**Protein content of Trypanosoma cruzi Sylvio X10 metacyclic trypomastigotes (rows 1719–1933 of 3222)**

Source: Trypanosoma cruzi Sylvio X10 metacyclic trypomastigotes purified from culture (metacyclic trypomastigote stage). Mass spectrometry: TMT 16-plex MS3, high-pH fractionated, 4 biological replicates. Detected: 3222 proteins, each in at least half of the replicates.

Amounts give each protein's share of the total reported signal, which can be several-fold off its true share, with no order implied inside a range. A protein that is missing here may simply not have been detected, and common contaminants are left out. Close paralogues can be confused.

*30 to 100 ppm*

| symbol | name |
| --- | --- |
| C3747_100g81 | Uncharacterized protein |
| C3747_101g163 | Putative kinesin-like protein |
| C3747_103g77 | Putative Thioesterase superfamily |
| C3747_108g182 | Putative retrotransposon hot spot (RHS) protein |
| C3747_111g832c | Uncharacterized protein |
| C3747_11g1975c | Putative Archaic Translocase of outer membrane 14 kDa subunit |
| C3747_139g42 | Eukaryotic translation initiation factor 3 subunit h |
| C3747_148g66 | Double RNA binding domain protein 3 |
| C3747_187g137c | Uncharacterized protein |
| C3747_191g46 | Putative transmembrane protein |
| C3747_193g39 | Cyclic nucleotide-binding domain-containing protein |
| C3747_19g182 | Ribosome assembly factor mrt4 |
| C3747_1g162 | Uncharacterized protein |
| C3747_1g407 | Present in the outer mitochondrial membrane proteome 13 |
| C3747_1g429 | HIT-type domain-containing protein |
| C3747_1g43 | FCP1 homology domain-containing protein |
| C3747_1g476 | Putative Unc104-like kinesin |
| C3747_229g59 | Band 7 domain-containing protein |
| C3747_28g19 | valine--tRNA ligase |
| C3747_28g332 | Uncharacterized protein |
| C3747_2g300 | Putative mitochondrial carrier protein |
| C3747_2g628 | Outer arm dynein light chain 7 |
| C3747_33g114 | Putative small GTPase |
| C3747_33g87 | Centrin-3 |
| C3747_384g6 | Protein phosphatase |
| C3747_3g51 | Radial spoke protein 11 |
| C3747_44g138 | inositol-polyphosphate 5-phosphatase |
| C3747_45g247 | J domain-containing protein |
| C3747_54g217 | Uncharacterized protein |
| C3747_62g150 | Uncharacterized protein |
| C3747_69g217 | Putative dynein light chain |
| C3747_73g19 | Putative RNA editing complex protein MP18 |
| C3747_7g399 | Putative Eukaryotic translation initiation factor 4E type 5 |
| C3747_91g73 | Spindle assembly abnormal protein 6 N-terminal domain-containing protein |
| C3747_98g164 | DNA-directed RNA polymerase subunit beta |
| C3747_9g249 | Putative glycosomal transporter (GAT3) |
| C3747_9g256 | Putative radial spoke protein 3 |
| C3747_9g412 | Nuclear RNA export factor 1/2 |
| C4B63_10g116 | Flagellar Member 6 |
| C4B63_10g126 | Uncharacterized protein |
| C4B63_10g303 | Transmembrane 9 superfamily member |
| C4B63_10g442 | Peroxin-7 |
| C4B63_10g489 | Arf-GAP domain-containing protein |
| C4B63_10g497 | Protein transport protein Sec24A |
| C4B63_10g507 | Plastid-encoded RNA polymerase subunit alpha |
| C4B63_116g3 | Plasma membrane ATPase |
| C4B63_128g43 | adenylate cyclase |
| C4B63_12g315 | MPN domain-containing protein |
| C4B63_134g36 | Putative dihydroorotase |
| C4B63_138g38 | Uncharacterized protein |
| C4B63_13g240 | Uncharacterized protein |
| C4B63_148g35 | Putative zinc finger protein 2 |
| C4B63_14g17 | Putative small G-protein |
| C4B63_14g218 | Pentacotripeptide-repeat region of PRORP domain-containing protein |
| C4B63_14g248 | Protein kinase domain-containing protein |
| C4B63_157g36 | Putative trans-sialidase, Group II |
| C4B63_164g41 | Putative dynein light chain 2B, cytoplasmic |
| C4B63_167g34 | Putative retrotransposon hot spot (RHS) protein |
| C4B63_16g11 | Putative 5'-AMP-activated protein kinase subunit beta |
| C4B63_17g103 | Putative kinetoplast polyadenylation/uridylation factor 2 |
| C4B63_17g22 | Putative Ras-related protein Rab4 |
| C4B63_184g39 | Putative heat shock protein DNAJ |
| C4B63_18g1144c | Succinate dehydrogenase cytochrome B subunit |
| C4B63_18g153 | T-complex protein 11 |
| C4B63_18g173 | Uncharacterized protein |
| C4B63_18g284 | Translin-associated factor X-interacting protein 1 N-terminal domain-containing protein |
| C4B63_18g30 | AP-4 complex subunit epsilon |
| C4B63_196g27 | Putative peroxisomal membrane protein 4 |
| C4B63_19g36 | Uncharacterized protein |
| C4B63_207g12 | Leucine-rich repeat protein (LRRP) |
| C4B63_208g24 | Putative nucleoporin (NUP54/57) |
| C4B63_20g218 | phosphopyruvate hydratase |
| C4B63_22g292 | Putative deoxyhypusine synthase |
| C4B63_238g14 | Ubiquitin-like domain-containing protein |
| C4B63_23g131 | Protein farnesyltransferase/geranylgeranyltransferase type-1 subunit alpha |
| C4B63_23g213 | Nucleoporin |
| C4B63_23g218 | Uncharacterized protein |
| C4B63_25g317 | Putative threonine synthase |
| C4B63_25g324 | C2H2-type domain-containing protein |
| C4B63_28g29 | Uncharacterized protein |
| C4B63_2g335 | Uncharacterized protein |
| C4B63_2g383 | Putative RNA editing complex protein MP46 |
| C4B63_2g810 | Putative aminotransferase |
| C4B63_30g212 | Uncharacterized protein |
| C4B63_32g256 | Uncharacterized protein |
| C4B63_37g401 | Putative retrotransposon hot spot protein (RHS,) |
| C4B63_3g1116 | Mitochondrial carrier protein |
| C4B63_40g19 | NIPSNAP domain-containing protein |
| C4B63_41g299 | Putative retrotransposon hot spot (RHS) protein |
| C4B63_42g82 | Putative RNA-binding protein |
| C4B63_43g74 | Putative retrotransposon hot spot (RHS) protein |
| C4B63_45g136 | Protein kinase domain-containing protein |
| C4B63_45g139 | non-specific serine/threonine protein kinase |
| C4B63_46g86 | DUF155 domain-containing protein |
| C4B63_47g44 | Uncharacterized protein |
| C4B63_49g183 | Uncharacterized protein |
| C4B63_4g200 | Uncharacterized protein |
| C4B63_4g87 | MORN repeat-containing protein 3 |
| C4B63_52g137 | CSD domain-containing protein |
| C4B63_56g151 | Uncharacterized protein |
| C4B63_56g90 | NADH dehydrogenase [ubiquinone] 1 beta subcomplex subunit 11, mitochondrial |
| C4B63_58g144 | Tetratricopeptide repeat protein |
| C4B63_59g129 | Putative MIX protein |
| C4B63_6g582 | Uncharacterized protein |
| C4B63_70g114 | Uncharacterized protein |
| C4B63_73g70 | Putative retrotransposon hot spot (RHS) protein |
| C4B63_76g30 | Putative prefoldin |
| C4B63_78g28 | RNA-binding protein |
| C4B63_78g45 | EF-hand domain-containing protein |
| C4B63_7g282 | RNA helicase |
| C4B63_83g64 | Cytochrome b5 heme-binding domain-containing protein |
| C4B63_85g66 | EF-hand domain-containing protein |
| C4B63_8g522 | Importin N-terminal domain-containing protein |
| C4B63_90g55 | Putative TPR-repeat protein |
| C4B63_95g55 | Putative ubiquitin-like protein |
| C4B63_9g220 | Thioredoxin domain-containing protein |
| ECC02_001470 | Sialidase domain-containing protein |
| ECC02_001539 | Retrotransposon hot spot protein N-terminal domain-containing protein |
| ECC02_002501 | CNNM transmembrane domain-containing protein |
| ECC02_003611 | MP44 |
| ECC02_006157 | Phosphatidylinositol 4-phosphate 5-kinase |
| ECC02_006348 | CobW/HypB/UreG nucleotide-binding domain-containing protein |
| ECC02_006502 | CCDC113/CCDC96 coiled-coil domain-containing protein |
| ECC02_007216 | BTB domain-containing protein |
| ECC02_007471 | Uncharacterized protein |
| ECC02_008852 | Aminotransferase class I/classII domain-containing protein |
| ECC02_008867 | Acid phosphatase |
| ECC02_009284 | Electon transport protein SCO1/SCO2 |
| M4H2K1 | cysteine--tRNA ligase |
| MOQ_000479 | inositol-polyphosphate 5-phosphatase |
| MOQ_003156 | Serine/threonine protein kinase, putative,protein kinase, putative |
| MOQ_004189 | Charged multivesicular body protein 2A |
| MOQ_004464 | glycerol kinase |
| MOQ_004871 | J domain-containing protein |
| Q8MZQ5 | Gp72 protein |
| Tc00.1047053503541.40 | Uncharacterized protein |
| Tc00.1047053504017.20 | MORN repeat-containing protein |
| Tc00.1047053506007.40 | Mitogen-activated protein kinase |
| Tc00.1047053506367.100 | Uncharacterized protein |
| Tc00.1047053506457.10 | Methionine aminopeptidase 2 |
| Tc00.1047053506625.210 | HMG box domain-containing protein |
| Tc00.1047053506661.150 | Nascent polypeptide-associated complex subunit alpha-like UBA domain-containing protein |
| Tc00.1047053506693.50 | Uncharacterized protein |
| Tc00.1047053506739.40 | Uncharacterized protein |
| Tc00.1047053506871.40 | Bardet-Biedl syndrome 9 protein |
| Tc00.1047053506933.30 | Ubiquitin-protein ligase-like |
| Tc00.1047053506943.130 | Uncharacterized protein |
| Tc00.1047053507641.50 | Mucin-associated surface protein (MASP) |
| Tc00.1047053507667.11 | GPI ethanolamine phosphate transferase 3 |
| Tc00.1047053508153.1080 | Uncharacterized protein |
| Tc00.1047053508723.24 | J domain-containing protein |
| Tc00.1047053508919.50 | Inosine/uridine-preferring nucleoside hydrolase domain-containing protein |
| Tc00.1047053508973.50 | Probable eukaryotic initiation factor 4A |
| Tc00.1047053508989.110 | Uncharacterized protein |
| Tc00.1047053509245.10 | Uncharacterized protein |
| Tc00.1047053509455.114 | Uncharacterized protein |
| Tc00.1047053510897.6 | Dynein light chain |
| Tc00.1047053511015.20 | Ribosomal protein S29, putative |
| Tc00.1047053511293.50 | Kinesin, putative |
| TCDM_00143 | Uncharacterized protein |
| TCDM_00155 | ATP-dependent RNA helicase |
| TCDM_00294 | Peptidyl-prolyl cis-trans isomerase |
| TCDM_00422 | Syntaxin 5 |
| TCDM_01016 | CTP synthase |
| TCDM_01061 | Metal-binding domain-containing protein |
| TCDM_01271 | RRM domain-containing protein |
| TCDM_01337 | Uncharacterized protein |
| TCDM_01445 | p1/s1 nuclease |
| TCDM_01746 | Phosphoacetylglucosamine mutase |
| TCDM_01843 | Lanosterol synthase |
| TCDM_01947 | ABC transporter |
| TCDM_02253 | Cell division control protein 73 C-terminal domain-containing protein |
| TCDM_02263 | 3-hydroxyisobutyryl-CoA hydrolase |
| TCDM_02809 | Ubiquitin-like domain-containing protein |
| TCDM_03163 | Major vault protein |
| TCDM_03814 | Uncharacterized protein |
| TCDM_04050 | Deoxyhypusine synthase |
| TCDM_04055 | Conserved oligomeric Golgi complex subunit 6 |
| TCDM_04247 | Peroxisomal membrane protein PEX14 |
| TCDM_04320 | DRBM domain-containing protein |
| TCDM_04343 | Uncharacterized protein |
| TCDM_04666 | Adrenodoxin reductase |
| TCDM_04928 | FCP1 homology domain-containing protein |
| TCDM_05011 | Uncharacterized protein |
| TCDM_05104 | UDP-GlcNAc:polypeptide N-acetylglucosaminyltransferase |
| TCDM_05171 | Inositol-1-monophosphatase |
| TCDM_05439 | Ubiquinone biosynthesis protein |
| TCDM_05440 | Protein kinase |
| TCDM_05764 | protein-synthesizing GTPase |
| TCDM_06051 | Uncharacterized protein |
| TCDM_06219 | DNA-damage inducible protein DDI1-like protein |
| TCDM_06371 | Mitochondrial DEAD box protein |
| TCDM_06461 | Protein phosphatase 2C |
| TCDM_06490 | PIH1D1/2/3 CS-like domain-containing protein |
| TCDM_06823 | SEP domain-containing protein |
| TCDM_07010 | HMG box domain-containing protein |
| TCDM_07422 | Flagellar attachment zone protein 1 conserved domain-containing protein |
| TCDM_07757 | U4/U6 small nuclear ribonuclear protein |
| TCDM_07828 | Topoisomerase I C-terminal domain-containing protein |
| TCDM_08279 | Acid phosphatase |
| TCDM_08806 | Uncharacterized protein |
| TCDM_09119 | GDP-L-fucose synthase |
| TCDM_09240 | Uncharacterized protein |
| TCDM_09575 | Trichohyalin |
| TCDM_10094 | Nucleoporin NSP1-like C-terminal domain-containing protein |
| TCDM_10531 | p-nitrophenylphosphatase |
| TCDM_11258 | Retrotransposon hot spot (RHS) protein |
| TCDM_13639 | DUF3456 domain-containing protein |
| TCDM_13865 | Nucleoplasmin-like domain-containing protein |
| TCDM_13936 | Ribosomal protein L30 ferredoxin-like fold domain-containing protein |
| TCDM_13998 | Uncharacterized protein |
| TCDM_14108 | Arf-GAP domain-containing protein |
| TCDM_14375 | 40S ribosomal protein S25 |
| TCDM_14492 | Uncharacterized protein |
| TCTS-193 | Trans-sialidase homolog |